**Toxoplasma gondii TGGT1_316330 superoxide dismutase SOD2**

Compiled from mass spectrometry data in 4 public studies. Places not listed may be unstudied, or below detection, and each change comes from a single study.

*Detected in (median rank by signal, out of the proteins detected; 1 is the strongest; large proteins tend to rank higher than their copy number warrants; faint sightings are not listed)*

• tachyzoites [no. 610 of 4400 (3 studies, 600 to 1000)]
• cultured cells [no. 670 of 2600 (1 study)]

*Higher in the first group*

• Toxoplasma gondii GT1 tachyzoites purified from infected human foreskin fibroblast cultures | iron depletion (deferoxamine) vs control | 1.8x (n=3)